## nxt-1 – NTF2-related export protein in Caenorhabditis elegans

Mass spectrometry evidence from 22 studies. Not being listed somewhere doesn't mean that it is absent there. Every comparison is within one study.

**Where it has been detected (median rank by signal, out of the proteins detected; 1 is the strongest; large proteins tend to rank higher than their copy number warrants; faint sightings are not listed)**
* embryo [no. 930 of 1900 (1 study)]
* L4 larva [no. 2100 of 6000 (1 study)]
* adult worm [no. 1200 of 1900 (1 study)]
* whole body [no. 2100 of 5100 (6 studies, 1100 to 3200)]
* whole organism [no. 2000 of 4100 (6 studies, 1300 to 2700)]
* larva [no. 1900 of 3300 (1 study)]
* gonad [no. 1700 of 2500 (1 study)]
* young adult [no. 2700 of 4900 (1 study)]
* whole animal [no. 3000 of 5200 (2 studies, 2800 to 3100)]

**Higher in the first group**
* single whole adult Caenorhabditis elegans worms; adult day 10 vs adult day 1: 2.4x (n=10)
* single whole adult Caenorhabditis elegans worms; adult day 5 vs adult day 1: 2.3x (n=11)
* whole L1 larvae of Caenorhabditis elegans (wild type N2); UV-B (60 mJ/cm2, 6 h) vs mock treatment: 1.8x (n=5)
* whole L1 larvae of Caenorhabditis elegans lin-52(n771) mutants; UV-B (60 mJ/cm2, 6 h) vs mock treatment: 2.4x (n=5)
* whole adult Caenorhabditis elegans worms fed E. coli HT115; tif-1A RNAi vs control RNAi at adult day 12: 1.9x (n=5)

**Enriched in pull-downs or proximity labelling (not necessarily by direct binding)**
* TurboID proximity-labelling pull-downs from adult Caenorhabditis elegans; TurboID::NPP-14 pull-down vs TurboID::PIE-1 3'UTR control: 19x (n=3)